Title: NIS1 (Protein NIS1), Saccharomyces cerevisiae

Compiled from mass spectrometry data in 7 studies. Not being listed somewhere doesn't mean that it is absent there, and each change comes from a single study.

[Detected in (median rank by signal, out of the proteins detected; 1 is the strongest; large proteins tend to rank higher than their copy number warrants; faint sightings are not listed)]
- cultured cells	rank 2500 of 3900 (1 study)

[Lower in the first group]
- desiccated and rehydrated soluble fraction vs total lysate, in clarified lysate of Saccharomyces cerevisiae BY4742 cells from log-phase culture: 1.6x (n=3)
- prior heat shock vs no heat shock, 1 h glucose starvation with antimycin A, in haploid Saccharomyces cerevisiae cells grown in SCD medium: 1.7x (n=4)
- 37 °C vs 23 °C in wild type, in mitochondria isolated from Saccharomyces cerevisiae YPH499 cells: 1.9x (n=4)

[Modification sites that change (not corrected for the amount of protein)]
- S123 phosphorylation (P53939): starvation vs exponential growth, in Saccharomyces cerevisiae BY4741 cells: 5.3x lower (n=2)
- S264 phosphorylation (P53939): nitrogen starvation vs exponential growth, wild type, in Saccharomyces cerevisiae wild-type cells grown in synthetic dextrose complete medium: 1.8x higher (n=6)
- S300 phosphorylation (P53939): 8 days of starvation vs exponential growth, both untreated, in Saccharomyces cerevisiae cells grown in SD medium: quantified only in exponential untreated (n=3)
- S300 phosphorylation (P53939): heat shock vs exponential growth, both untreated, in Saccharomyces cerevisiae cells grown in SD medium: 2.4x lower (n=3)
- S300 phosphorylation (P53939): starvation vs exponential growth, in Saccharomyces cerevisiae BY4741 cells: quantified only in Exponential (n=2)
- S302 phosphorylation (P53939): starvation vs exponential growth, in Saccharomyces cerevisiae BY4741 cells: 1.9x higher (n=2)
- T127 phosphorylation (P53939): nitrogen starvation vs exponential growth, wild type, in Saccharomyces cerevisiae wild-type cells grown in synthetic dextrose complete medium: 1.5x lower (n=6)
- T272 phosphorylation (P53939): nitrogen starvation vs exponential growth, wild type, in Saccharomyces cerevisiae wild-type cells grown in synthetic dextrose complete medium: 1.9x lower (n=6)